# Arabidopsis thaliana BIM1 (Transcription factor BIM1)

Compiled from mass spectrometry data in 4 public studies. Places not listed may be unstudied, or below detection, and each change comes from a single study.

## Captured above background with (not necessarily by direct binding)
- FAMA-TurboID-Venus vs nuclear TurboID-YFP-NLS, both with 50 µM biotin for 3 h — streptavidin pull-downs from 5-day-old Arabidopsis thaliana seedlings — 2.9x (n=3)
- ACINUSΔRSB-TurboID vs TurboID-YFP control — streptavidin pull-downs from 10-day-old Arabidopsis thaliana seedlings — 3.6x (n=3)
- ACINUS ΔRSB-TurboID pull-down vs YFP-TurboID control — streptavidin pull-downs from biotin-treated Arabidopsis thaliana seedlings expressing TurboID fusions — 4.9x (n=3)
- AP1 pull-down vs YFP alone — GFP-trap pull-downs from nuclei of Arabidopsis thaliana shoot tissue — 12x (n=3)